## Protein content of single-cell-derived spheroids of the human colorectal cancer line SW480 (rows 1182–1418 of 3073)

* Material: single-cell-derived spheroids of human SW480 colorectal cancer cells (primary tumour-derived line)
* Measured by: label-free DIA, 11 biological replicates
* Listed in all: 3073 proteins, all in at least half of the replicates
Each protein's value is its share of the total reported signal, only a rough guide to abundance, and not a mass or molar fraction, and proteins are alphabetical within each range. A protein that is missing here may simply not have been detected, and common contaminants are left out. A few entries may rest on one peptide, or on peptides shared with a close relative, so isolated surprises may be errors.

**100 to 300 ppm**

| gene | accession | protein name |
| --- | --- | --- |
| ACBD3 | Q9H3P7 | Golgi resident protein GCP60 |
| AGK | Q53H12 | Acylglycerol kinase, mitochondrial |
| AGPS | O00116 | Alkyldihydroxyacetonephosphate synthase, peroxisomal |
| ALDOC | P09972 | Fructose-bisphosphate aldolase C |
| ATP5F1E/ATP5F1EP2 | P56381 | ATP synthase F(1) complex subunit epsilon, mitochondrial |
| ATP5PO | P48047 | ATP synthase peripheral stalk subunit OSCP, mitochondrial |
| ATXN10 | Q9UBB4 | Ataxin-10 |
| ATXN2L | Q8WWM7 | Ataxin-2-like protein |
| CASP3 | P42574 | Caspase-3 |
| COPG2 | Q9UBF2 | Coatomer subunit gamma-2 |
| COPS2 | P61201 | COP9 signalosome complex subunit 2 |
| CPD | O75976 | Carboxypeptidase D |
| CYCS | P99999 | Cytochrome c |
| DHX15 | O43143 | ATP-dependent RNA helicase DHX15 |
| DNAJB11 | Q9UBS4 | DnaJ homolog subfamily B member 11 |
| DSG2 | Q14126 | Desmoglein-2 |
| EIF4G1 | Q04637 | Eukaryotic translation initiation factor 4 gamma 1 |
| EMC8 | O43402 | ER membrane protein complex subunit 8 |
| ENOPH1 | Q9UHY7 | Enolase-phosphatase E1 |
| HEXA | P06865 | Beta-hexosaminidase subunit alpha |
| HMOX2 | P30519 | Heme oxygenase 2 |
| KGD4 | P82909 | Alpha-ketoglutarate dehydrogenase component 4 |
| KPNA3 | O00505 | Importin subunit alpha-4 |
| LIMA1 | Q9UHB6 | LIM domain and actin-binding protein 1 |
| LUC7L3 | O95232 | Luc7-like protein 3 |
| MAGT1 | Q9H0U3 | Dolichyl-diphosphooligosaccharide--protein glycosyltransferase subunit MAGT1 |
| MLEC | Q14165 | Malectin |
| MRI1 | Q9BV20 | Methylthioribose-1-phosphate isomerase |
| MRPS27 | Q92552 | Small ribosomal subunit protein mS27 |
| MTHFD1L | Q6UB35 | Monofunctional C1-tetrahydrofolate synthase, mitochondrial |
| NDUFA5 | Q16718 | NADH dehydrogenase [ubiquinone] 1 alpha subcomplex subunit 5 |
| NPM3 | O75607 | Nucleoplasmin-3 |
| NXN | Q6DKJ4 | Nucleoredoxin |
| OSBPL8 | Q9BZF1 | Oxysterol-binding protein-related protein 8 |
| PDXK | O00764 | Pyridoxal kinase |
| PGK2 | P07205 | Phosphoglycerate kinase 2 |
| PRKAR1A | P10644 | cAMP-dependent protein kinase type I-alpha regulatory subunit |
| PRPSAP2 | O60256 | Phosphoribosyl pyrophosphate synthase-associated protein 2 |
| PSMB5 | P28074 | Proteasome subunit beta type-5 |
| PTBP3 | O95758 | Polypyrimidine tract-binding protein 3 |
| RP2 | O75695 | Protein XRP2 |
| RTCA | O00442 | RNA 3'-terminal phosphate cyclase |
| S100P | P25815 | Protein S100-P |
| SMU1 | Q2TAY7 | WD40 repeat-containing protein SMU1 |
| SNX3 | O60493 | Sorting nexin-3 |
| TSC22D1 | Q15714 | TSC22 domain family protein 1 |
| TTLL6 | Q8N841 | Tubulin polyglutamylase TTLL6 |
| UBAP2 | Q5T6F2 | Ubiquitin-associated protein 2 |
| UBE2E1/UBE2E3/UBE2E2 | P51965 | Ubiquitin-conjugating enzyme E2 E1 |
| UBXN7 | O94888 | UBX domain-containing protein 7 |
| UPF1 | Q92900 | Regulator of nonsense transcripts 1 |
| VASP | P50552 | Vasodilator-stimulated phosphoprotein |
| WDR77 | Q9BQA1 | Methylosome protein WDR77 |
| ZPR1 | O75312 | Zinc finger protein ZPR1 |

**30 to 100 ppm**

| gene name | protein id | protein name |
| --- | --- | --- |
| AAMP | Q13685 | Angio-associated migratory cell protein |
| ABCE1 | P61221 | ATP-binding cassette sub-family E member 1 |
| ABHD14B | Q96IU4 | Putative protein-lysine deacylase ABHD14B |
| ACADM | P11310 | Medium-chain specific acyl-CoA dehydrogenase, mitochondrial |
| ADAR | P55265 | Double-stranded RNA-specific adenosine deaminase |
| ADH5 | P11766 | Alcohol dehydrogenase class-3 |
| ADRM1 | Q16186 | Proteasomal ubiquitin receptor ADRM1 |
| AGL | P35573 | Glycogen debranching enzyme |
| ALDH1L2 | Q3SY69 | Mitochondrial 10-formyltetrahydrofolate dehydrogenase |
| ARG1 | P05089 | Arginase-1 |
| ARGLU1 | Q9NWB6 | Arginine and glutamate-rich protein 1 |
| ARPC2 | O15144 | Actin-related protein 2/3 complex subunit 2 |
| ATAD1 | Q8NBU5 | Outer mitochondrial transmembrane helix translocase |
| ATP6V0D1 | P61421 | V-type proton ATPase subunit d 1 |
| ATP6V1E1 | P36543 | V-type proton ATPase subunit E 1 |
| BAG2 | O95816 | BAG family molecular chaperone regulator 2 |
| BCCIP | Q9P287 | BRCA2 and CDKN1A-interacting protein |
| BID | P55957 | BH3-interacting domain death agonist |
| BUD13 | Q9BRD0 | BUD13 homolog |
| BYSL | Q13895 | Bystin |
| CCDC124 | Q96CT7 | Coiled-coil domain-containing protein 124 |
| CCDC6 | Q16204 | Coiled-coil domain-containing protein 6 |
| CD109 | Q6YHK3 | CD109 antigen |
| CD44 | P16070 | CD44 antigen |
| CDC5L | Q99459 | Cell division cycle 5-like protein |
| CDH1 | P12830 | Cadherin-1 |
| CENPF | P49454 | Centromere protein F |
| CES1 | P23141 | Liver carboxylesterase 1 |
| CLUH | O75153 | Clustered mitochondria protein homolog |
| CMIP | Q8IY22 | C-Maf-inducing protein |
| CNOT1 | A5YKK6 | CCR4-NOT transcription complex subunit 1 |
| CNOT7 | Q9UIV1 | CCR4-NOT transcription complex subunit 7 |
| COPE | O14579 | Coatomer subunit epsilon |
| COPS3 | Q9UNS2 | COP9 signalosome complex subunit 3 |
| COPS8 | Q99627 | COP9 signalosome complex subunit 8 |
| COX20 | Q5RI15 | Cytochrome c oxidase assembly protein COX20, mitochondrial |
| CRKL | P46109 | Crk-like protein |
| CRYZ | Q08257 | Quinone oxidoreductase |
| CSNK2A2 | P19784 | Casein kinase II subunit alpha' |
| CSTF1 | Q05048 | Cleavage stimulation factor subunit 1 |
| CTBP1 | Q13363 | C-terminal-binding protein 1 |
| CTPS2 | Q9NRF8 | CTP synthase 2 |
| CUL1 | Q13616 | Cullin-1 |
| CYFIP1 | Q7L576 | Cytoplasmic FMR1-interacting protein 1 |
| DBNL | Q9UJU6 | Drebrin-like protein |
| DFFA | O00273 | DNA fragmentation factor subunit alpha |
| DKC1 | O60832 | H/ACA ribonucleoprotein complex subunit DKC1 |
| DNAAF5 | Q86Y56 | Dynein axonemal assembly factor 5 |
| DNAJA3 | Q96EY1 | DnaJ homolog subfamily A member 3, mitochondrial |
| DNAJC7 | Q99615 | DnaJ homolog subfamily C member 7 |
| DNM3 | Q9UQ16 | Dynamin-3 |
| DPYS | Q14117 | Dihydropyrimidinase |
| DYNC1LI1 | Q9Y6G9 | Cytoplasmic dynein 1 light intermediate chain 1 |
| EDC4 | Q6P2E9 | Enhancer of mRNA-decapping protein 4 |
| EFHD2 | Q96C19 | EF-hand domain-containing protein D2 |
| EIF2B3 | Q9NR50 | Translation initiation factor eIF2B subunit gamma |
| EIF3D | O15371 | Eukaryotic translation initiation factor 3 subunit D |
| EIF3K | Q9UBQ5 | Eukaryotic translation initiation factor 3 subunit K |
| EIF4E | P06730 | Eukaryotic translation initiation factor 4E |
| EIF4EBP1 | Q13541 | Eukaryotic translation initiation factor 4E-binding protein 1 |
| EIF4G2 | P78344 | Eukaryotic translation initiation factor 4 gamma 2 |
| EIF5B | O60841 | Eukaryotic translation initiation factor 5B |
| ENSA | O43768 | Alpha-endosulfine |
| ENY2 | Q9NPA8 | Transcription and mRNA export factor ENY2 |
| ERO1A | Q96HE7 | ERO1-like protein alpha |
| FDX1 | P10109 | Adrenodoxin, mitochondrial |
| FTH1 | P02794 | Ferritin heavy chain |
| FTL | P02792 | Ferritin light chain |
| GADD45GIP1 | Q8TAE8 | Large ribosomal subunit protein mL64 |
| GGCT | O75223 | Gamma-glutamylcyclotransferase |
| GHITM | Q9H3K2 | Growth hormone-inducible transmembrane protein |
| GNAL | P38405 | Guanine nucleotide-binding protein G(olf) subunit alpha |
| GNB2 | P62879 | Guanine nucleotide-binding protein G(I)/G(S)/G(T) subunit beta-2 |
| GRB2 | P62993 | Growth factor receptor-bound protein 2 |
| GRPEL1 | Q9HAV7 | GrpE protein homolog 1, mitochondrial |
| GUSB | P08236 | Beta-glucuronidase |
| HCFC1 | P51610 | Host cell factor 1 |
| HLA-C | P10321 | HLA class I histocompatibility antigen, C alpha chain |
| HPCAL1 | P37235 | Hippocalcin-like protein 1 |
| IGF2R | P11717 | Cation-independent mannose-6-phosphate receptor |
| LAMTOR1 | Q6IAA8 | Ragulator complex protein LAMTOR1 |
| LETM1 | O95202 | Mitochondrial proton/calcium exchanger protein |
| LPCAT3 | Q6P1A2 | Lysophospholipid acyltransferase 5 |
| MANF | P55145 | Mesencephalic astrocyte-derived neurotrophic factor |
| MCM4 | P33991 | DNA replication licensing factor MCM4 |
| METAP2 | P50579 | Methionine aminopeptidase 2 |
| METTL13 | Q8N6R0 | eEF1A lysine and N-terminal methyltransferase |
| MICOS13 | Q5XKP0 | MICOS complex subunit MIC13 |
| MIX23 | Q4VC31 | Protein MIX23 |
| MPDU1 | O75352 | Mannose-P-dolichol utilization defect 1 protein |
| MRPL13 | Q9BYD1 | Large ribosomal subunit protein uL13m |
| MRPL19 | P49406 | Large ribosomal subunit protein bL19m |
| MRPL38 | Q96DV4 | Large ribosomal subunit protein mL38 |
| MYO1B | O43795 | Unconventional myosin-Ib |
| NARS1 | O43776 | Asparagine--tRNA ligase, cytoplasmic |
| NDUFA10 | O95299 | NADH dehydrogenase [ubiquinone] 1 alpha subcomplex subunit 10, mitochondrial |
| NDUFA2 | O43678 | NADH dehydrogenase [ubiquinone] 1 alpha subcomplex subunit 2 |
| NDUFB10 | O96000 | NADH dehydrogenase [ubiquinone] 1 beta subcomplex subunit 10 |
| NIBAN2 | Q96TA1 | Protein Niban 2 |
| NLN | Q9BYT8 | Neurolysin, mitochondrial |
| NUMA1 | Q14980 | Nuclear mitotic apparatus protein 1 |
| NUP107 | P57740 | Nuclear pore complex protein Nup107 |
| NUP37 | Q8NFH4 | Nucleoporin Nup37 |
| OGDH | Q02218 | 2-oxoglutarate dehydrogenase complex component E1 |
| OSTF1 | Q92882 | Osteoclast-stimulating factor 1 |
| OTC | P00480 | Ornithine transcarbamylase, mitochondrial |
| OXR1 | Q8N573 | Oxidation resistance protein 1 |
| PBK | Q96KB5 | Lymphokine-activated killer T-cell-originated protein kinase |
| PCYT1A | P49585 | Choline-phosphate cytidylyltransferase A |
| PGAM5 | Q96HS1 | Serine/threonine-protein phosphatase PGAM5, mitochondrial |
| PGM5 | Q15124 | Phosphoglucomutase-like protein 5 |
| PIR | O00625 | Pirin |
| PMM2 | O15305 | Phosphomannomutase 2 |
| PMPCB | O75439 | Mitochondrial-processing peptidase subunit beta |
| PNPT1 | Q8TCS8 | Polyribonucleotide nucleotidyltransferase 1, mitochondrial |
| POLR2E | P19388 | DNA-directed RNA polymerases I, II, and III subunit RPABC1 |
| PON2 | Q15165 | Serum paraoxonase/arylesterase 2 |
| PPIH | O43447 | Peptidyl-prolyl cis-trans isomerase H |
| PPP1R8 | Q12972 | Nuclear inhibitor of protein phosphatase 1 |
| PPP2R2A | P63151 | Serine/threonine-protein phosphatase 2A 55 kDa regulatory subunit B alpha isoform |
| PPP4C | P60510 | Serine/threonine-protein phosphatase 4 catalytic subunit |
| PPT1 | P50897 | Palmitoyl-protein thioesterase 1 |
| PRKAR2A | P13861 | cAMP-dependent protein kinase type II-alpha regulatory subunit |
| PSMD9 | O00233 | 26S proteasome non-ATPase regulatory subunit 9 |
| PYGB | P11216 | Glycogen phosphorylase, brain form |
| PYM1 | Q9BRP8 | Partner of Y14 and mago |
| RAB10 | P61026 | Ras-related protein Rab-10 |
| RAB1B | Q9H0U4 | Ras-related protein Rab-1B |
| RAB2A | P61019 | Ras-related protein Rab-2A |
| RALYL | Q86SE5 | RNA-binding Raly-like protein |
| RBM12 | Q9NTZ6 | RNA-binding protein 12 |
| RHOG | P84095 | Rho-related GTP-binding protein RhoG |
| RNPS1 | Q15287 | RNA-binding protein with serine-rich domain 1 |
| RPL36 | Q9Y3U8 | Large ribosomal subunit protein eL36 |
| RPL36A | P83881 | Large ribosomal subunit protein eL42 |
| RPS15 | P62841 | Small ribosomal subunit protein uS19 |
| RSL1D1 | O76021 | Ribosomal L1 domain-containing protein 1 |
| SAAL1 | Q96ER3 | Protein SAAL1 |
| SAMM50 | Q9Y512 | Sorting and assembly machinery component 50 homolog |
| SCD | O00767 | Stearoyl-CoA desaturase |
| SDHA | P31040 | Succinate dehydrogenase [ubiquinone] flavoprotein subunit, mitochondrial |
| SEC31A | O94979 | Protein transport protein Sec31A |
| SELENOF | O60613 | Selenoprotein F |
| SEPTIN11 | Q9NVA2 | Septin-11 |
| SF1 | Q15637 | Splicing factor 1 |
| SF3A1 | Q15459 | Splicing factor 3A subunit 1 |
| SF3A3 | Q12874 | Splicing factor 3A subunit 3 |
| SGPL1 | O95470 | Sphingosine-1-phosphate lyase 1 |
| SHTN1 | A0MZ66 | Shootin-1 |
| SLC25A13 | Q9UJS0 | Electrogenic aspartate/glutamate antiporter SLC25A13, mitochondrial |
| SMC2 | O95347 | Structural maintenance of chromosomes protein 2 |
| SMC4 | Q9NTJ3 | Structural maintenance of chromosomes protein 4 |
| SNRPA | P09012 | U1 small nuclear ribonucleoprotein A |
| SOD2 | P04179 | Superoxide dismutase [Mn], mitochondrial |
| SPCS2 | Q15005 | Signal peptidase complex subunit 2 |
| SRPRB | Q9Y5M8 | Signal recognition particle receptor subunit beta |
| SRSF5 | Q13243 | Serine/arginine-rich splicing factor 5 |
| SSR3 | Q9UNL2 | Translocon-associated protein subunit gamma |
| STAT1 | P42224 | Signal transducer and activator of transcription 1-alpha/beta |
| TBCB | Q99426 | Tubulin-folding cofactor B |
| TECR | Q9NZ01 | Very-long-chain enoyl-CoA reductase |
| TES | Q9UGI8 | Testin |
| THRAP3 | Q9Y2W1 | Thyroid hormone receptor-associated protein 3 |
| TLE3 | Q04726 | Transducin-like enhancer protein 3 |
| TMEM109 | Q9BVC6 | Voltage-gated monoatomic cation channel TMEM109 |
| TMOD3 | Q9NYL9 | Tropomodulin-3 |
| TOLLIP | Q9H0E2 | Toll-interacting protein |
| TOMM5 | Q8N4H5 | Mitochondrial import receptor subunit TOM5 homolog |
| TPR | P12270 | Nucleoprotein TPR |
| TRA2A | Q13595 | Transformer-2 protein homolog alpha |
| TRIR | Q9BQ61 | Telomerase RNA component interacting RNase |
| TRMT10C | Q7L0Y3 | tRNA methyltransferase 10 homolog C |
| TUBG1/TUBG2 | P23258 | Tubulin gamma-1 chain |
| TWF1 | Q12792 | Twinfilin-1 |
| TXNIP | Q9H3M7 | Thioredoxin-interacting protein |
| UBXN1 | Q04323 | UBX domain-containing protein 1 |
| UQCC2 | Q9BRT2 | Ubiquinol-cytochrome c reductase complex assembly factor 2 |
| UQCRC2 | P22695 | Cytochrome b-c1 complex subunit 2, mitochondrial |
| USO1 | O60763 | General vesicular transport factor p115 |
| VSNL1 | P62760 | Visinin-like protein 1 |
| WDFY1 | Q8IWB7 | WD repeat and FYVE domain-containing protein 1 |
| WDR18 | Q9BV38 | WD repeat-containing protein 18 |
| ZYX | Q15942 | Zyxin |